KIAA0323 (KIAA0323, isoform CRA_a) in Homo sapiens

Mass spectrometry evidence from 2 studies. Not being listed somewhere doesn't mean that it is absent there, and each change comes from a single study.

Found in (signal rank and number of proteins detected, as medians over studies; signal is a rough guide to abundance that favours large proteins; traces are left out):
  T2 cells [#2600 of 4700 (1 study)]
  SH-SY5Y cells [#5800 of 8700 (1 study)]
  Mast97 cells [#6000 of 8700 (1 study)]